atpF – ATP synthase subunit b, chloroplastic in Oryza sativa

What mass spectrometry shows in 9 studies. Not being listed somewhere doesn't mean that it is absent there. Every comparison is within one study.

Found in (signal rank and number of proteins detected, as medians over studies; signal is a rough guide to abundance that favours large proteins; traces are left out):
leaf  #230 of 6800 (6 studies, 100 to 1600)
seedling  #240 of 4200 (1 study)
shoot  #500 of 4300 (1 study)
shoot (Oryza sativa with Rhizoctonia solani)  #510 of 4300 (1 study)

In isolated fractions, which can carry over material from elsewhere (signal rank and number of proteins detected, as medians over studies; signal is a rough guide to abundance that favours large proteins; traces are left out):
chloroplasts, membranes  #28 of 440 (1 study)
shoot, extracellular vesicles (Oryza sativa with Rhizoctonia solani)  #140 of 3300 (1 study)
shoot, extracellular vesicles  #150 of 3900 (1 study)

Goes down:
Schizotetranychus oryzae infestation vs control [leaves of greenhouse-grown Oryza sativa cv. Nipponbare plants]: 2× (n=3)